cat1 (Succinyl-CoA:coenzyme A transferase) in Clostridioides difficile

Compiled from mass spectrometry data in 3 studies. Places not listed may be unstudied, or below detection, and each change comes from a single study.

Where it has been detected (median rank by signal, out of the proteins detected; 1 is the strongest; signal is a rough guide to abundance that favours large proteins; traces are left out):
- cultured cells (Clostridioides difficile with Agathobacter rectalis)  #87 of 1700 (1 study)
- cultured cells  #210 of 1700 (2 studies, 49 to 380)

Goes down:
- spores of Clostridioides difficile 630 vs vegetative cells of Clostridioides difficile 630 grown in culture | spores vs vegetative cells | 48x (n=3)